**Chlamydomonas reinhardtii GGH2, Gamma-glutamyl hydrolase___(1 of 2) 3.4.19.9 - Gamma-glutamyl hydrolase / Pteroyl-poly-alpha-glutamate hydrolase [CHLRE_06g275050v5]**

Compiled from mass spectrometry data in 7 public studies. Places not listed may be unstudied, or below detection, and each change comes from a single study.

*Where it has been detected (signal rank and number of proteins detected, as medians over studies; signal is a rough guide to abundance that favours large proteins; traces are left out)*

- cultured cells  no. 980 of 2000 (7 studies, 670 to 1600)

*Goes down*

- cultures of Chlamydomonas reinhardtii low-starch strain CC-4325 sta1-1 grown in TAP medium | 0.2 M NaCl for 11 h vs onset of NaCl stress (0 h) | 1.4× (n=2)
- Chlamydomonas reinhardtii cells grown photoautotrophically in TP medium (strains CC-124, CC-125 and CC-4375 IFT46::YFP) | high light for 24 h vs normal light | 1.7× (n=12)